## PF3D7_0935500, Plasmodium RESA N-terminal domain-containing protein in Plasmodium falciparum [C0H591]

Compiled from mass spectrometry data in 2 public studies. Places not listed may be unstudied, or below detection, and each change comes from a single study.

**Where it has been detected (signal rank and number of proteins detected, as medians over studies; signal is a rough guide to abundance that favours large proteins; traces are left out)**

stage V gametocytes  #980 of 2300 (1 study)
cultured cells  #2700 of 4100 (1 study)
gametocytes  #2900 of 4300 (1 study)